Rattus norvegicus Dhodh (Dihydroorotate dehydrogenase (quinone), mitochondrial)

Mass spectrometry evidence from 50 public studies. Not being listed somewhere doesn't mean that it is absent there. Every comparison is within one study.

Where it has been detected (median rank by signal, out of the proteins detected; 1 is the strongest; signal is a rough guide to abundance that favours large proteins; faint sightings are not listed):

  R28 cells — rank 1100 of 4200 (1 study)
  kidney tubules — rank 1400 of 5900 (1 study)
  heart primordium — rank 1500 of 7200 (1 study)
  heart ventricle — rank 840 of 2100 (1 study)
  primitive heart tube — rank 1600 of 7100 (1 study)
  glomerulus — rank 1900 of 6200 (1 study)
  heart left ventricle — rank 1400 of 3400 (3 studies, 1400 to 2400)
  liver — rank 1500 of 3500 (9 studies, middle half 1100 to 1800)
  left ventricle — rank 2000 of 5400 (1 study)
  astrocytes — rank 1700 of 3700 (1 study)
  cardiomyocytes — rank 1800 of 4200 (2 studies, 1600 to 2000)
  right ventricle — rank 2000 of 5300 (1 study)
  atrial cardiomyocytes — rank 1900 of 4400 (1 study)
  spinal cord — rank 2400 of 6200 (3 studies, 2300 to 3400)
  kidney — rank 2400 of 6200 (4 studies, 1700 to 2700)
  heart — rank 2100 of 4500 (6 studies, 1400 to 2700)
  right atrium — rank 2400 of 5700 (1 study)
  left atrium — rank 2500 of 5600 (1 study)
  cultured neuronal cells — rank 2700 of 6300 (1 study)
  frontal cortex — rank 2600 of 5800 (2 studies, 2300 to 2900)
  Sertoli cells — rank 2500 of 4400 (1 study)
  INS-1E cells — rank 4000 of 10000 (1 study)
  hippocampus — rank 3000 of 5600 (5 studies, 2300 to 3700)
  submandibular gland — rank 2700 of 4700 (1 study)
  spermatocytes — rank 2800 of 4300 (1 study)
  cortical neurons — rank 3000 of 4700 (1 study)
  brain — rank 3600 of 6100 (2 studies, 1900 to 5400)
  bone marrow mesenchymal stromal cells — rank 4100 of 7300 (1 study)
  NR8383 cells — rank 3800 of 6000 (1 study)
  neurointermediate lobe of pituitary — rank 4600 of 7800 (1 study)

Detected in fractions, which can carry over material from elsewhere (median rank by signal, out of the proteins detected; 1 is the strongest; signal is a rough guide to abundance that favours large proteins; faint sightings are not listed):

  L6 myoblasts, membranes — rank 740 of 6200 (1 study)
  INS-1E cells, membranes — rank 2500 of 9300 (1 study)

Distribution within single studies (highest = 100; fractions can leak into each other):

  angiotumoroids 100, microvascular fragment spheroids 78, tumor cell spheroids 43
  fractions of INS-1E cells: membranes 100, whole 61, nucleus 30

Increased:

  angiotumoroids of primary rat breast tumor cells co-cultured with adipose-derived microvascular fragments in low-attachment culture vs spheroids of primary rat breast tumor cells grown in low-attachment culture; angiotumoroid (tumor cells plus microvascular fragments) vs tumor cell spheroid: 2.3-fold (n=4)

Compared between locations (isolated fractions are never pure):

  Rattus norvegicus; cardiac fibroblasts vs cardiomyocytes: 2.6-fold lower (n=3)
  Rattus norvegicus INS-1E cells; nucleus vs total lysate: 2.1-fold lower (n=3)
  Rattus norvegicus; tubules vs glomeruli, after ex vivo perifusion: 1.8-fold higher (n=3)
  heart tissue of rats; left atrium vs left ventricle: 1.7-fold lower (n=3)
  Rattus norvegicus; lung vs kidney: 3.1-fold lower (n=4)
  heart tissue of rats; right atrium vs right ventricle: 1.6-fold lower (n=3)
  Rattus norvegicus; testis vs kidney: 2.2-fold lower (n=4)